# 23687516 (Elongation factor 1-alpha) in Aedes aegypti

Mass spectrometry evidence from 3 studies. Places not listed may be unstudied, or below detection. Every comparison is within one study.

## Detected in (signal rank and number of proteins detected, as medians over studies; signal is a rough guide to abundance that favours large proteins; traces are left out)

- midgut — rank 5 of 2900 (1 study)
- larva — rank 8 of 860 (1 study)
- testis (Aedes aegypti with Wolbachia pipientis) — rank 21 of 2400 (1 study)
- embryo (Aedes aegypti with Wolbachia pipientis) — rank 15 of 1000 (1 study)
- adult female — rank 26 of 450 (1 study)